== Rsc1a1 – Regulatory solute carrier protein family 1 member 1, Mus musculus ==

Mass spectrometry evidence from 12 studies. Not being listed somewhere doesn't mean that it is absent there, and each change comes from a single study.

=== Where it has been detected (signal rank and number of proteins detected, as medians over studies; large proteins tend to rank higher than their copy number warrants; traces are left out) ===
round spermatids	rank 2700 of 5200 (1 study)
late 2-cell embryo	rank 2700 of 5200 (2 studies, 2300 to 3100)
late 1-cell embryo	rank 2700 of 5200 (2 studies, 2500 to 2900)
MII oocytes	rank 3000 of 5200 (2 studies, 2900 to 3100)
full-grown oocytes	rank 2900 of 4200 (1 study)
spermatogonia	rank 3500 of 5900 (2 studies, 2200 to 4800)
heart	rank 3300 of 4900 (1 study)
spermatocytes	rank 4700 of 7000 (1 study)
testis	rank 5500 of 9500 (2 studies, 4800 to 6100)

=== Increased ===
TLR9 ligand added vs none, in wild-type B cells stimulated with anti-IgM and anti-CD40 — splenic CD23+ B cells from mice, purified and stimulated in vitro — 1.7x (n=4)
TLR9 ligand added vs none, in Rock1 knockout B cells stimulated with anti-IgM and anti-CD40 — splenic CD23+ B cells from mice, purified and stimulated in vitro — 2x (n=4)
Igf2 GGCT motif deletion vs wild type — C2C12 mouse myoblast cell lysates — 2.5x
postnatal day 15 vs day 10 — oocytes isolated from mouse ovaries — 2.5x (n=6)

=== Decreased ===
4F mini-oocytes (day 21) vs in vivo fully grown oocytes — oocyte-like cells (mini-oocytes) induced in culture from mouse embryonic stem cells vs fully grown oocytes collected from ovaries of mice — 3.8x (n=3)
8F mini-oocytes (day 21) vs in vivo fully grown oocytes — oocyte-like cells (mini-oocytes) induced in culture from mouse embryonic stem cells vs fully grown oocytes collected from ovaries of mice — 5x (n=3)
round spermatids vs late diplotene spermatocytes — sorted male germ cells from mouse testis — 2.1x (n=3)
zygotene vs leptotene spermatocytes — sorted male germ cells from mouse testis — 1.8x (n=3)
Stra8-Cre Rnu11 (U11 snRNA) knockout vs control — testes of postnatal day 14 mice — 1.6x (n=3)